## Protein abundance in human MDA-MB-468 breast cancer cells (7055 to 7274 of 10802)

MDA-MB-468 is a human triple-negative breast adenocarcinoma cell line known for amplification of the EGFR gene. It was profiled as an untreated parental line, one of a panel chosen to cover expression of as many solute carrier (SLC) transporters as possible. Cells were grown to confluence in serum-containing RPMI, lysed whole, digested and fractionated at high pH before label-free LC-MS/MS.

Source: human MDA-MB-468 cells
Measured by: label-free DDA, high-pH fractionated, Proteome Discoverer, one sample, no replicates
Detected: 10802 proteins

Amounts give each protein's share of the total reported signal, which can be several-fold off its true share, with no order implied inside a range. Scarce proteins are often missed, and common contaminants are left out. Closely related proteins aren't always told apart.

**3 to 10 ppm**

| symbol | name |
| --- | --- |
| ABCC5 | ATP-binding cassette sub-family C member 5 |
| ABLIM2 | Actin-binding LIM protein 2 |
| ABRAXAS1 | BRCA1-A complex subunit Abraxas 1 |
| ACCS | 1-aminocyclopropane-1-carboxylate synthase-like protein 1 |
| ACSS1 | Acetyl-coenzyme A synthetase 2-like, mitochondrial |
| ADGRF1 | Adhesion G-protein coupled receptor F1 |
| ADNP2 | Activity-dependent neuroprotector homeobox protein 2 |
| ALKBH7 | Alpha-ketoglutarate-dependent dioxygenase alkB homolog 7, mitochondrial |
| ANTXR1 | Anthrax toxin receptor 1 |
| ARL8B | ADP-ribosylation factor-like protein 8B |
| ARLN | Sarcoplasmic/endoplasmic reticulum calcium ATPase regulator ARLN |
| ASF1A | Histone chaperone ASF1A |
| ATF1 | Cyclic AMP-dependent transcription factor ATF-1 |
| ATG12 | Ubiquitin-like protein ATG12 |
| ATG4A | Cysteine protease ATG4A |
| ATP10D | Phospholipid-transporting ATPase VD |
| ATP1A3 | Sodium/potassium-transporting ATPase subunit alpha-3 |
| BAP1 | Ubiquitin carboxyl-terminal hydrolase BAP1 |
| BBLN | Bublin coiled-coil protein |
| BCL7B | B-cell CLL/lymphoma 7 protein family member B |
| BGN | Biglycan |
| BLTP1 | Bridge-like lipid transfer protein family member 1 |
| BOLA1 | BolA-like protein 1 |
| BTBD1 | BTB/POZ domain-containing protein 1 |
| BTBD2 | BTB/POZ domain-containing protein 2 |
| BTBD8 | BTB/POZ domain-containing protein 8 |
| BTN3A1 | Butyrophilin subfamily 3 member A1 |
| C16orf87 | UPF0547 protein C16orf87 |
| C2orf76 | UPF0538 protein C2orf76 |
| CAMK4 | Calcium/calmodulin-dependent protein kinase type IV |
| CCNT2 | Cyclin-T2 |
| CCNYL1 | Cyclin-Y-like protein 1 |
| CCSER2 | Serine-rich coiled-coil domain-containing protein 2 |
| CDC25B | M-phase inducer phosphatase 2 |
| CDH2 | Cadherin-2 |
| CEP152 | Centrosomal protein of 152 kDa |
| CEP162 | Centrosomal protein of 162 kDa |
| CHCHD4 | Mitochondrial intermembrane space import and assembly protein 40 |
| CLK2 | Dual specificity protein kinase CLK2 |
| CLSTN1 | Calsyntenin-1 |
| CNTRL | Centriolin |
| COL14A1 | Collagen alpha-1(XIV) chain |
| COL2A1 | Collagen alpha-1(II) chain |
| COL5A2 | Collagen alpha-2(V) chain |
| CRYL1 | Lambda-crystallin homolog |
| CSRP2 | Cysteine and glycine-rich protein 2 |
| CTC1 | CST complex subunit CTC1 |
| DCAF16 | DDB1- and CUL4-associated factor 16 |
| DCTN5 | Dynactin subunit 5 |
| DGAT1 | Diacylglycerol O-acyltransferase 1 |
| DIXDC1 | Dixin |
| DNAJC16 | DnaJ homolog subfamily C member 16 |
| DPYSL5 | Dihydropyrimidinase-related protein 5 |
| DTWD1 | tRNA-uridine aminocarboxypropyltransferase 1 |
| DXO | Decapping and exoribonuclease protein |
| EML1 | Echinoderm microtubule-associated protein-like 1 |
| EPHA5 | Ephrin type-A receptor 5 |
| FAM76A | Protein FAM76A |
| FAR2 | Fatty acyl-CoA reductase 2 |
| FBXL15 | F-box/LRR-repeat protein 15 |
| FBXO45 | F-box/SPRY domain-containing protein 1 |
| FER | Tyrosine-protein kinase Fer |
| FGD6 | FYVE, RhoGEF and PH domain-containing protein 6 |
| FNTB | Protein farnesyltransferase subunit beta |
| FRAS1 | Extracellular matrix organizing protein FRAS1 |
| GATM | Glycine amidinotransferase, mitochondrial |
| GBP4 | Guanylate-binding protein 4 |
| GGT5 | Glutathione hydrolase 5 proenzyme |
| GJA1 | Gap junction alpha-1 protein |
| GPC4 | Glypican-4 |
| GRIP1 | Glutamate receptor-interacting protein 1 |
| GSTM2 | Glutathione S-transferase Mu 2 |
| HASPIN | Serine/threonine-protein kinase haspin |
| HPDL | 4-hydroxyphenylpyruvate dioxygenase-like protein |
| HSPBAP1 | HSPB1-associated protein 1 |
| IAH1 | Isoamyl acetate-hydrolyzing esterase 1 homolog |
| IKZF2 | Zinc finger protein Helios |
| INO80D | INO80 complex subunit D |
| IRF9 | Interferon regulatory factor 9 |
| ITFG2 | KICSTOR complex protein ITFG2 |
| ITGB3 | Integrin beta-3 |
| ITPR1 | Inositol 1,4,5-trisphosphate-gated calcium channel ITPR1 |
| KAT5 | Histone acetyltransferase KAT5 |
| KCTD1 | BTB/POZ domain-containing protein KCTD1 |
| KDM8 | Bifunctional peptidase and arginyl-hydroxylase JMJD5 |
| KIF3C | Kinesin-like protein KIF3C |
| KLHDC10 | Kelch domain-containing protein 10 |
| KLHDC2 | Kelch domain-containing protein 2 |
| KLHL12 | Kelch-like protein 12 |
| KLHL5 | Kelch-like protein 5 |
| KRIT1 | Krev interaction trapped protein 1 |
| LGALS9 | Galectin-9 |
| LNX1 | E3 ubiquitin-protein ligase LNX |
| MAGEA6 | Melanoma-associated antigen 6 |
| MAGED1 | Melanoma-associated antigen D1 |
| MANEA | Glycoprotein endo-alpha-1,2-mannosidase |
| MAOB | Amine oxidase [flavin-containing] B |
| MARVELD2 | MARVEL domain-containing protein 2 |
| MCEE | Methylmalonyl-CoA epimerase, mitochondrial |
| MCRIP1 | Mapk-regulated corepressor-interacting protein 1 |
| MCUB | Calcium uniporter regulatory subunit MCUb, mitochondrial |
| MED19 | Mediator of RNA polymerase II transcription subunit 19 |
| MED7 | Mediator of RNA polymerase II transcription subunit 7 |
| MEF2C | Myocyte-specific enhancer factor 2C |
| METTL9 | Protein-L-histidine N-pros-methyltransferase |
| MGAT4A | Alpha-1,3-mannosyl-glycoprotein 4-beta-N-acetylglucosaminyltransferase A |
| MND1 | Meiotic nuclear division protein 1 homolog |
| MSLN | Mesothelin |
| MUTYH | Adenine DNA glycosylase |
| MXRA7 | Matrix-remodeling-associated protein 7 |
| MYLK | Myosin light chain kinase, smooth muscle |
| NAT14 | Probable N-acetyltransferase 14 |
| NDFIP1 | NEDD4 family-interacting protein 1 |
| NKAPD1 | Uncharacterized protein NKAPD1 |
| NKIRAS2 | NF-kappa-B inhibitor-interacting Ras-like protein 2 |
| NMT2 | Glycylpeptide N-tetradecanoyltransferase 2 |
| NPHP3 | Nephrocystin-3 |
| NRP2 | Neuropilin-2 |
| OIP5 | Protein Mis18-beta |
| ORC6 | Origin recognition complex subunit 6 |
| OSTM1 | Osteopetrosis-associated transmembrane protein 1 |
| PAK6 | Serine/threonine-protein kinase PAK 6 |
| PBX2 | Pre-B-cell leukemia transcription factor 2 |
| PCGF2 | Polycomb group RING finger protein 2 |
| PER1 | Period circadian protein homolog 1 |
| PGPEP1 | Pyroglutamyl-peptidase 1 |
| PHLDA1 | Pleckstrin homology-like domain family A member 1 |
| PIGQ | Phosphatidylinositol N-acetylglucosaminyltransferase subunit Q |
| PIMREG | Protein PIMREG |
| PKNOX1 | Homeobox protein PKNOX1 |
| PLXNC1 | Plexin-C1 |
| PMF1 | Polyamine-modulated factor 1 |
| POLE3 | DNA polymerase epsilon subunit 3 |
| POLR3G | DNA-directed RNA polymerase III subunit RPC7 |
| PPFIA3 | Liprin-alpha-3 |
| PPP1R12B | Protein phosphatase 1 regulatory subunit 12B |
| PPP1R16A | Protein phosphatase 1 regulatory subunit 16A |
| PRELID3B | PRELI domain containing protein 3B |
| PRKD3 | Serine/threonine-protein kinase D3 |
| PRXL2B | Prostamide/prostaglandin F synthase |
| PTOV1 | Prostate tumor-overexpressed gene 1 protein |
| R3HCC1 | R3H and coiled-coil domain-containing protein 1 |
| RAB28 | Ras-related protein Rab-28 |
| RAB29 | Ras-related protein Rab-7L1 |
| RASA4B | Ras GTPase-activating protein 4B |
| RBBP8NL | RBBP8 N-terminal-like protein |
| RC3H2 | Roquin-2 |
| REX1BD | Required for excision 1-B domain-containing protein |
| RFTN1 | Raftlin |
| RFX2 | DNA-binding protein RFX2 |
| RGS3 | Regulator of G-protein signaling 3 |
| RNF115 | E3 ubiquitin-protein ligase RNF115 |
| RNF130 | E3 ubiquitin-protein ligase RNF130 |
| RNF149 | E3 ubiquitin-protein ligase RNF149 |
| RNF185 | E3 ubiquitin-protein ligase RNF185 |
| SCYL3 | Protein-associating with the carboxyl-terminal domain of ezrin |
| SEMA4D | Semaphorin-4D |
| SERGEF | Secretion-regulating guanine nucleotide exchange factor |
| SERPINB8 | Serpin B8 |
| SGSM1 | Small G protein signaling modulator 1 |
| SIPA1L2 | Signal-induced proliferation-associated 1-like protein 2 |
| SLC22A23 | Solute carrier family 22 member 23 |
| SLC25A40 | Mitochondrial glutathione transporter SLC25A40 |
| SLC30A9 | Proton-coupled zinc antiporter SLC30A9, mitochondrial |
| SLC39A3 | Zinc transporter ZIP3 |
| SLFN13 | Schlafen family member 13 |
| SMG8 | Nonsense-mediated mRNA decay factor SMG8 |
| SMIM13 | Small integral membrane protein 13 |
| SNRNP48 | U11/U12 small nuclear ribonucleoprotein 48 kDa protein |
| SNX21 | Sorting nexin-21 |
| SP4 | Transcription factor Sp4 |
| SS18L1 | Calcium-responsive transactivator |
| SSNA1 | Microtubule nucleation factor SSNA1 |
| STARD3 | StAR-related lipid transfer protein 3 |
| STYX | Serine/threonine/tyrosine-interacting protein |
| SUMF1 | Formylglycine-generating enzyme |
| TAF1B | TATA box-binding protein-associated factor RNA polymerase I subunit B |
| TBC1D16 | TBC1 domain family member 16 |
| TC2N | Tandem C2 domains nuclear protein |
| TCEANC2 | Transcription elongation factor A N-terminal and central domain-containing protein 2 |
| THAP4 | Peroxynitrite isomerase THAP4 |
| TK2 | Thymidine kinase 2, mitochondrial |
| TLE4 | Transducin-like enhancer protein 4 |
| TLR3 | Toll-like receptor 3 |
| TMEM9 | Proton-transporting V-type ATPase complex assembly regulator TMEM9 |
| TMPRSS4 | Transmembrane protease serine 4 |
| TNFRSF10A | Tumor necrosis factor receptor superfamily member 10A |
| TNFRSF21 | Tumor necrosis factor receptor superfamily member 21 |
| TOR2A | Torsin-2A |
| TROAP | Tastin |
| TTYH3 | Protein tweety homolog 3 |
| TUBE1 | Tubulin epsilon chain |
| TXNL4B | Thioredoxin-like protein 4B |
| UBOX5 | RING finger protein 37 |
| ULK1 | Serine/threonine-protein kinase ULK1 |
| USP20 | Ubiquitin carboxyl-terminal hydrolase 20 |
| VDR | Vitamin D3 receptor |
| WDR35 | WD repeat-containing protein 35 |
| WHR1 | Winged helix repair factor 1 |
| YJU2B | Probable splicing factor YJU2B |
| YOD1 | Ubiquitin thioesterase OTU1 |
| ZBTB1 | Zinc finger and BTB domain-containing protein 1 |
| ZBTB2 | Zinc finger and BTB domain-containing protein 2 |
| ZBTB24 | Zinc finger and BTB domain-containing protein 24 |
| ZCCHC10 | Zinc finger CCHC domain-containing protein 10 |
| ZCRB1 | Zinc finger CCHC-type and RNA-binding motif-containing protein 1 |
| ZDHHC18 | Palmitoyltransferase ZDHHC18 |
| ZFYVE27 | Protrudin |
| ZNF618 | Zinc finger protein 618 |
| ZNF66 | Zinc finger protein 66 |
| ZNF669 | Zinc finger protein 669 |
| ZNF696 | Zinc finger protein 696 |
| ZNF766 | Zinc finger protein 766 |
| ZNF771 | Zinc finger protein 771 |
| ZNF777 | Zinc finger protein 777 |
| ZNF791 | Zinc finger protein 791 |
| ZNF845 | Zinc finger protein 845 |
| ZNF93 | Zinc finger protein 93 |
| ZNHIT1 | Zinc finger HIT domain-containing protein 1 |
| ZXDB | Zinc finger X-linked protein ZXDB |